ERBIN, Erbin, Homo sapiens (entries 1 to 275 of 827)

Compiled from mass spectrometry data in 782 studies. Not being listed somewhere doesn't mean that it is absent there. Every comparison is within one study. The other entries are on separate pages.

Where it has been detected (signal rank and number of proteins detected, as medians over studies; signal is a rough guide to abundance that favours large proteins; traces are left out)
JJN-3 cells [rank 470 of 8400 (1 study)]
LM2 cells [rank 550 of 7400 (1 study)]
cultured breast cell line [rank 550 of 6900 (1 study)]
OCI-Ly1 cells [rank 590 of 7900 (1 study)]
1BR3-hTERT cells [rank 570 of 7400 (1 study)]
SK-MEL-239 cells [rank 480 of 4700 (1 study)]
SNU-423 cells [rank 600 of 6600 (1 study)]
MRC-5 cells (Homo sapiens with Simian adenovirus Y25 with Severe acute respiratory syndrome coronavirus 2) [rank 590 of 5900 (1 study)]
ovarian clear cell carcinoma cells [rank 610 of 6100 (1 study)]
DKFZ-BT66 cells [rank 630 of 5700 (1 study)]
fibroblasts (Homo sapiens with Murine respirovirus) [rank 720 of 7300 (1 study)]
TIG-3 cells [rank 710 of 6700 (1 study)]
foreskin fibroblasts [rank 620 of 4900 (2 studies, 400 to 850)]
osteoblasts [rank 790 of 7100 (1 study)]
proximal tubular epithelial cells [rank 750 of 6400 (1 study)]
kidney tubular epithelial cells [rank 920 of 9200 (1 study)]
mesangial cells [rank 810 of 6800 (1 study)]
renal proximal tubular epithelial cells (Homo sapiens with BK polyomavirus) [rank 860 of 7500 (1 study)]
A1847 cells [rank 670 of 4400 (1 study)]
platelets [rank 590 of 3300 (6 studies, 340 to 1000)]
HFFF2 cells [rank 840 of 6700 (1 study)]
giant cell tumor of bone cells [rank 900 of 7000 (1 study)]
renal proximal tubular epithelial cells [rank 930 of 7500 (1 study)]
HMC3 cells [rank 980 of 8100 (2 studies, 900 to 1000)]
HFE145 cells [rank 550 of 2400 (1 study)]
hTERT RPE-1 cells [rank 950 of 7100 (3 studies, 440 to 2400)]
diffuse intrinsic pontine glioma cells [rank 650 of 3300 (1 study)]
N/TERT-1 keratinocytes [rank 940 of 6900 (1 study)]
osteosarcoma cells [rank 960 of 7100 (1 study)]
NCI-H929 cells [rank 1100 of 8500 (1 study)]
MEL202 R625G-DEG cells [rank 1100 of 7900 (1 study)]
HFFF-TERT fibroblasts (Homo sapiens with human cytomegalovirus) [rank 930 of 5800 (1 study)]
MDA-MB-231-LM2 cells [rank 970 of 5600 (1 study)]
Hep3B2.1-7 cells [rank 1100 of 6600 (1 study)]
iPSC-derived retinal pigment epithelium [rank 1200 of 7600 (1 study)]
AC16 cells (Homo sapiens with Severe acute respiratory syndrome coronavirus 2) [rank 910 of 4400 (1 study)]
LX-2 cells [rank 1200 of 7300 (2 studies, 840 to 1500)]
OVCAR-8 cells [rank 1100 of 6000 (3 studies, 640 to 1100)]
RC-K8 cells [rank 1200 of 7800 (1 study)]
temporal cortex [rank 920 of 4300 (1 study)]
BT-20 cells [rank 1300 of 8100 (1 study)]
BT-549 cells [rank 1100 of 5900 (4 studies, 460 to 1500)]
A549 cells (Homo sapiens with Influenza A virus) [rank 1300 of 8600 (3 studies, 180 to 3000)]
ARPE-19 cells [rank 1400 of 8300 (1 study)]
NCI-H1568 cells [rank 1300 of 7200 (1 study)]
DKFZ-BT40 cells [rank 1100 of 5600 (1 study)]
BJ-5ta cells [rank 1200 of 6400 (1 study)]
blood platelets [rank 780 of 2600 (4 studies, 510 to 950)]
NALM-6 cells [rank 1400 of 8100 (1 study)]
GAMG cells [rank 1300 of 7000 (2 studies, 1000 to 1600)]
DU145 cells [rank 1200 of 6200 (2 studies, 1100 to 1400)]
head and neck squamous cell carcinoma tumor [rank 1500 of 9200 (1 study)]
A549 cells (Homo sapiens with Simian adenovirus Y25 with Severe acute respiratory syndrome coronavirus 2) [rank 1300 of 6400 (1 study)]
D283 Med cells [rank 1600 of 9600 (1 study)]
LS180 cells [rank 1700 of 11000 (1 study)]
pancreatic cancer cells [rank 1300 of 6300 (3 studies, 1100 to 2500)]
MCF7 and T47D cells [rank 1400 of 7400 (1 study)]
tumor [rank 1300 of 6200 (1 study)]
iPSC-derived astrocytes (Homo sapiens with JC polyomavirus) [rank 1500 of 7600 (1 study)]
Panc 10.05 cells [rank 1300 of 5500 (1 study)]
liver endothelial cells [rank 1600 of 8400 (1 study)]
MRC-5 cells [rank 1200 of 4700 (2 studies, 620 to 1800)]
urothelial cells (Homo sapiens with BK polyomavirus) [rank 1500 of 7500 (1 study)]
astrocytes (Homo sapiens with Human immunodeficiency virus 1 with Severe acute respiratory syndrome coronavirus 2) [rank 1300 of 5600 (1 study)]
fibroblasts [rank 1300 of 5700 (6 studies, 710 to 2300)]
luminal progenitor cells [rank 1400 of 5800 (1 study)]
astrocytes (Homo sapiens with Severe acute respiratory syndrome coronavirus 2) [rank 1300 of 5600 (1 study)]
urothelial cells [rank 1600 of 7500 (1 study)]
CHME3 cells [rank 1100 of 3800 (1 study)]
1321N1 cells [rank 1900 of 11000 (1 study)]
kidney tubulointerstitium [rank 1500 of 6800 (1 study)]
lung endothelial cells [rank 1700 of 8500 (1 study)]
T24 cells [rank 1600 of 7700 (2 studies, 970 to 2300)]
Caco-2 cells (Homo sapiens with Severe acute respiratory syndrome coronavirus 2) [rank 1500 of 6300 (2 studies, 1100 to 1800)]
HFFF-TERT fibroblasts (Homo sapiens with Vaccinia virus) [rank 1600 of 6900 (2 studies, 530 to 2600)]
SK-MEL-147 cells [rank 1700 of 8000 (1 study)]
A549-hACE2 cells [rank 1600 of 6700 (1 study)]
SK-HEP-1 cells [rank 1200 of 3600 (1 study)]
EGI-1 cells [rank 1500 of 5800 (1 study)]
MOLT-4 cells [rank 1400 of 5600 (2 studies, 1100 to 1800)]
cancer-associated fibroblasts [rank 1600 of 6700 (2 studies, 1300 to 1900)]
meibomian gland carcinoma cells [rank 1200 of 3800 (1 study)]
iPSC-derived neural cells [rank 1800 of 8300 (1 study)]
bone marrow mesenchymal stem cells [rank 1500 of 5500 (2 studies, 820 to 2100)]
iPSC-derived astrocytes [rank 1600 of 6800 (4 studies, 930 to 2500)]
A549-hACE2 cells (Homo sapiens with Severe acute respiratory syndrome coronavirus 2) [rank 1600 of 6700 (1 study)]
valve interstitial cells [rank 1800 of 7600 (1 study)]
brain endothelial cells [rank 1900 of 8500 (1 study)]
HPAC cells [rank 1300 of 4300 (2 studies, 1000 to 1600)]
urinary bladder [rank 800 of 1600 (1 study)]
RERF-LC-KJ cells [rank 1200 of 3300 (1 study)]
Caco-2 cells [rank 1600 of 6300 (2 studies, 1400 to 1900)]
embryoid bodies [rank 1700 of 7200 (1 study)]
Tig120 fibroblasts [rank 1200 of 3500 (1 study)]
HFFF-TERT fibroblasts [rank 1700 of 6900 (2 studies, 570 to 2800)]
NCI-H292 cells [rank 1600 of 6000 (1 study)]
cardiac endothelial cells [rank 1900 of 8400 (1 study)]
anterior lens capsule [rank 1500 of 5500 (1 study)]
iPSC-derived endothelial cells [rank 1700 of 6700 (1 study)]
GSC456 glioblastoma stem cells [rank 1700 of 7000 (1 study)]
intestinal epithelial cell monolayers [rank 1500 of 5500 (1 study)]
iPSC-derived neuronal cells [rank 1800 of 7600 (1 study)]
A-498 cells [rank 1500 of 5300 (2 studies, 1400 to 1700)]
U251 cells [rank 1600 of 5400 (3 studies, 1400 to 3100)]
kidney endothelial cells [rank 1900 of 8500 (1 study)]
KM12L4a cells [rank 1600 of 5600 (1 study)]
blood outgrowth endothelial cells [rank 1900 of 8300 (1 study)]
endothelial colony forming cells [rank 1900 of 8300 (1 study)]
RCC4 cells [rank 1700 of 6300 (1 study)]
peripheral blood mononuclear cells [rank 1700 of 6100 (4 studies, 650 to 2600)]
CD4+CCR6+ T cells [rank 1500 of 5000 (1 study)]
SF188 cells [rank 1100 of 2800 (1 study)]
circulating osteoprogenitor cells [rank 1200 of 2900 (1 study)]
CD4+ T cells [rank 2000 of 7700 (3 studies, 1800 to 3600)]
ACHN cells [rank 1300 of 3400 (1 study)]
keratinocytes [rank 1400 of 4000 (2 studies, 1400 to 1500)]
SK-MEL-28 cells [rank 2400 of 11000 (1 study)]
Calu-3 cells (Homo sapiens with Severe acute respiratory syndrome coronavirus 2) [rank 2000 of 7400 (4 studies, 680 to 2800)]
PEO1 cells [rank 1800 of 6300 (1 study)]
kidney tubules [rank 1600 of 5000 (1 study)]
fibroblasts (Homo sapiens with Human betaherpesvirus 5) [rank 1900 of 6900 (1 study)]
Ewing sarcoma cells [rank 2000 of 7300 (1 study)]
SU.86.86 cells [rank 2100 of 7900 (1 study)]
intestinal organoid monolayers (Homo sapiens with microbial community) [rank 1900 of 6300 (1 study)]
HLE-B3 cells [rank 1600 of 4600 (1 study)]
ERα-CALUX cells [rank 1600 of 4700 (1 study)]
cervical squamous cell carcinoma cells [rank 1900 of 6300 (1 study)]
Mast97 cells [rank 2200 of 8700 (1 study)]
SUM159PT cells [rank 1800 of 6000 (4 studies, 1300 to 3600)]
VM-Cub-1 cells [rank 1200 of 2400 (1 study)]
glioblastoma cells [rank 1700 of 5400 (4 studies, 1300 to 2100)]
organotypic epidermis [rank 2000 of 6700 (1 study)]
cultured cancer cells [rank 2200 of 8300 (1 study)]
pancreatic duct-like organoids [rank 1500 of 3900 (1 study)]
HFF-1 cells (Homo sapiens with Human betaherpesvirus 5) [rank 1700 of 5100 (1 study)]
RPE1 cells [rank 1700 of 5100 (2 studies, 1500 to 2000)]
AsPC-1 cells [rank 1800 of 5300 (2 studies, 1400 to 2200)]
OECM-1 cells [rank 2000 of 6700 (1 study)]
nasal mucosa [rank 1600 of 4000 (1 study)]
HPAF-II cells [rank 1700 of 4900 (1 study)]
Calu-3 cells [rank 2100 of 7400 (2 studies, 1600 to 2700)]
SNU-387 cells [rank 2000 of 6300 (2 studies, 1400 to 2500)]
MDA-MB-231 cells [rank 1700 of 4900 (30 studies, middle half 1300 to 2200)]
H441 cells [rank 2200 of 7600 (3 studies, 1600 to 3200)]
BJ fibroblasts [rank 1200 of 2500 (1 study)]
GP2d cells [rank 2000 of 6200 (1 study)]
glioblastoma stem cells [rank 1400 of 2900 (2 studies, 840 to 1900)]
HaCaT cells [rank 2200 of 7500 (4 studies, 1600 to 3200)]
U2OS cells [rank 1900 of 5900 (16 studies, middle half 1300 to 2500)]
Capan-2 cells [rank 1500 of 3700 (2 studies, 1400 to 1600)]
blood [rank 1500 of 3400 (1 study)]
293T cells [rank 2200 of 7600 (1 study)]
HUVEC-CS cells [rank 2000 of 5900 (1 study)]
A549 cells (Homo sapiens with Human adenovirus C serotype 5) [rank 1900 of 5600 (1 study)]
iPSC-derived microglia [rank 2100 of 6500 (3 studies, 1700 to 2800)]
sputum [rank 1300 of 2600 (1 study)]
NCI-H1975 cells [rank 1900 of 5500 (2 studies, 1500 to 2300)]
T47D cells [rank 2000 of 5700 (4 studies, 1900 to 4000)]
Huh7 cells (Homo sapiens with Severe acute respiratory syndrome coronavirus 2) [rank 2300 of 7600 (1 study)]
ReN-derived astrocytes [rank 1300 of 2300 (1 study)]
293T cells (Homo sapiens with Severe acute respiratory syndrome coronavirus 2) [rank 2300 of 7600 (1 study)]
HK-2 cells (Homo sapiens with Severe acute respiratory syndrome coronavirus 2) [rank 1800 of 4300 (1 study)]
HCCLM3 cells [rank 2000 of 5800 (1 study)]
bronchial epithelial cells (Homo sapiens with Severe acute respiratory syndrome coronavirus 2) [rank 2000 of 5400 (1 study)]
RPMI-8226 cells [rank 2100 of 6200 (2 studies, 1800 to 2400)]
naive T cells [rank 2000 of 5400 (1 study)]
dermal microvascular endothelial cells [rank 2200 of 6700 (2 studies, 2000 to 2400)]
AC16 cells [rank 2200 of 6500 (2 studies, 1600 to 2800)]
A549 cells (Homo sapiens with Influenza B virus) [rank 2000 of 5300 (1 study)]
HT-1080 cells [rank 2200 of 6200 (2 studies, 1500 to 2800)]
A431 cells [rank 2400 of 8000 (2 studies, 2200 to 2700)]
HCT116 cells [rank 2200 of 6500 (20 studies, middle half 1800 to 2500)]
iPSC-derived macrophages [rank 2300 of 7200 (2 studies, 2000 to 2600)]
aortic endothelial cells [rank 2200 of 6100 (2 studies, 1800 to 2500)]
gastric cancer cell lines [rank 2400 of 7500 (1 study)]
A375 cells [rank 2200 of 6200 (10 studies, middle half 1700 to 3200)]
mesenchymal stem cells [rank 2300 of 6900 (2 studies, 1500 to 3100)]
BT-474 cells [rank 2100 of 5600 (3 studies, 1900 to 3600)]
SCC-25 cells [rank 1600 of 3300 (1 study)]
olfactory neuroepithelial cells [rank 1500 of 2900 (1 study)]
KBM-7 cells [rank 2400 of 7500 (1 study)]
RKO cells [rank 2400 of 7000 (5 studies, 810 to 3200)]
chronic lymphocytic leukemia cells [rank 1700 of 3400 (2 studies, 1400 to 1900)]
HBLAK cells [rank 1400 of 2400 (1 study)]
143B cells [rank 1900 of 4500 (1 study)]
2-cell embryo [rank 2200 of 6100 (1 study)]
dermal fibroblasts [rank 2200 of 5800 (7 studies, 1700 to 2800)]
infected red blood cells (Plasmodium falciparum with Homo sapiens) [rank 1300 of 1900 (1 study)]
786-O cells [rank 1300 of 2200 (1 study)]
SCC61 cells [rank 1700 of 3300 (1 study)]
colon cancer cells [rank 2300 of 6100 (1 study)]
astrocytes [rank 2000 of 4800 (2 studies, 1300 to 2700)]
HFF-1 cells [rank 2000 of 4700 (4 studies, 1200 to 2100)]
occipital artery [rank 1900 of 4200 (1 study)]
Flp-In T-REx 293 cells [rank 2600 of 8300 (1 study)]
prostate cancer cells [rank 2700 of 8400 (2 studies, 2600 to 2700)]
HT-29 cells [rank 2700 of 8300 (4 studies, 1200 to 3100)]
bronchial epithelial cells (Homo sapiens with Severe acute respiratory syndrome-related coronavirus) [rank 2200 of 5400 (1 study)]
pancreatic stellate cells [rank 1900 of 4200 (1 study)]
metastatic tumor [rank 1300 of 2100 (1 study)]
middle temporal gyrus [rank 1700 of 3200 (1 study)]
SW1990 cells [rank 2500 of 7000 (1 study)]
LPS141 cells [rank 2400 of 6600 (1 study)]
skin fibroblasts [rank 1900 of 3900 (6 studies, 1100 to 3400)]
bronchoalveolar lavage fluid [rank 2000 of 4600 (1 study)]
THP-1 cells (Homo sapiens with Mycobacterium marinum) [rank 1600 of 3100 (1 study)]
iPSC-derived myoblasts [rank 2300 of 5700 (1 study)]
enteroids [rank 2400 of 6300 (1 study)]
A549 cells [rank 2500 of 6700 (22 studies, middle half 1800 to 2800)]
HUVEC [rank 2600 of 7500 (4 studies, 1900 to 3900)]
HEK293T cells (Homo sapiens with Severe acute respiratory syndrome coronavirus 2) [rank 2200 of 5200 (1 study)]
synovial fibroblasts [rank 2300 of 6000 (1 study)]
metastatic pancreatic ductal adenocarcinoma tumor [rank 2500 of 7000 (1 study)]
fibroblastic foci [rank 1600 of 2700 (1 study)]
skeletal muscle myotubes [rank 1700 of 3300 (1 study)]
EBC-1 cells [rank 2200 of 5000 (2 studies, 1700 to 2700)]
CD3+ T cells [rank 1700 of 3100 (1 study)]
spleen [rank 1700 of 3200 (1 study)]
MCF10A cells [rank 2600 of 7200 (5 studies, 1900 to 4100)]
LNCaP AI cells [rank 2500 of 6700 (1 study)]
HPNE cells [rank 2200 of 4900 (1 study)]
epithelial cells [rank 1600 of 2900 (1 study)]
subcutaneous adipose tissue [rank 1900 of 3900 (1 study)]
pancreatic cancer cell lines [rank 1800 of 3500 (1 study)]
H1975 cells [rank 1700 of 3000 (1 study)]
BLM cells [rank 2700 of 7700 (1 study)]
K029A cells [rank 2500 of 6600 (1 study)]
KM12 cells [rank 2300 of 5500 (2 studies, 2000 to 2600)]
DLD-1 cells [rank 2400 of 5600 (6 studies, 1500 to 3200)]
pheochromocytoma cells [rank 1900 of 3600 (1 study)]
kidney [rank 2100 of 4500 (3 studies, 1600 to 3100)]
granulosa cells [rank 2000 of 4000 (2 studies, 890 to 3100)]
THP-1 macrophages (Homo sapiens with Vaccinia virus) [rank 2700 of 7200 (1 study)]
low-grade serous ovarian carcinoma cell lines [rank 2400 of 5500 (1 study)]
brain [rank 2400 of 5700 (2 studies, 2300 to 2600)]
MAST109 cells [rank 3000 of 8700 (1 study)]
TT cells [rank 2900 of 8100 (1 study)]
myotubes [rank 2200 of 4800 (1 study)]
bone marrow mesenchymal stromal cells [rank 2200 of 4800 (2 studies, 1800 to 2600)]
colon [rank 2500 of 5800 (2 studies, 1200 to 3700)]
H1299 cells [rank 2800 of 7500 (2 studies, 1900 to 3700)]
MelJuSo cells [rank 2600 of 6700 (1 study)]
OCI-AML3 cells [rank 2500 of 6000 (1 study)]
PL45 cells [rank 1600 of 2500 (1 study)]
Huh7 cells [rank 2800 of 7500 (8 studies, middle half 2400 to 3500)]
memory T cells [rank 2400 of 5500 (1 study)]
melanoma [rank 2800 of 7400 (2 studies)]
glioma stem cells [rank 2800 of 7000 (3 studies, 2100 to 6300)]
LS1034 cells [rank 2900 of 7900 (1 study)]
A549 cells (Homo sapiens with Severe acute respiratory syndrome coronavirus 2) [rank 2500 of 6000 (2 studies, 2500 to 2600)]
bladder cancer cell lines [rank 2300 of 4900 (1 study)]
adipose-derived stem cells [rank 1800 of 3100 (1 study)]
cancer cell lines [rank 2800 of 6900 (2 studies, 1800 to 3700)]
synovial membrane [rank 2800 of 7000 (1 study)]
HFFF2 cells (Homo sapiens with Human betaherpesvirus 5) [rank 2700 of 6800 (1 study)]
HSC-6 cells [rank 1900 of 3200 (1 study)]
A549-ACE2 cells [rank 2600 of 6000 (2 studies, 1300 to 3800)]
bronchial epithelial cells [rank 2500 of 5500 (1 study)]
WPMY-1 cells [rank 1800 of 3100 (1 study)]
T-REx-293 cells [rank 2800 of 7100 (2 studies, 2500 to 3100)]
vertebra [rank 2500 of 5700 (1 study)]
colon goblet cells [rank 2800 of 6800 (1 study)]
Ishikawa cells [rank 2800 of 6800 (1 study)]
C-28/I2 cells [rank 2100 of 3800 (1 study)]
conventional CD4+ T cells [rank 1800 of 3000 (1 study)]
LGG275 astrocytoma cells [rank 2500 of 5300 (1 study)]
451Lu cells [rank 2100 of 4000 (1 study)]
AMO-1 cells [rank 2500 of 5300 (1 study)]
embryonic stem cells [rank 3200 of 9000 (3 studies, 2200 to 4500)]
RPTEC/TERT1 cells [rank 2200 of 4000 (1 study)]
MIA PaCa-2 cells [rank 2700 of 6100 (9 studies, middle half 1700 to 3000)]
H226 cells [rank 1900 of 3100 (1 study)]
sensorimotor cortex [rank 1900 of 3200 (1 study)]
pericytes (Homo sapiens with Severe acute respiratory syndrome coronavirus 2) [rank 2800 of 6500 (1 study)]
lung [rank 2900 of 7300 (4 studies, 2000 to 4400)]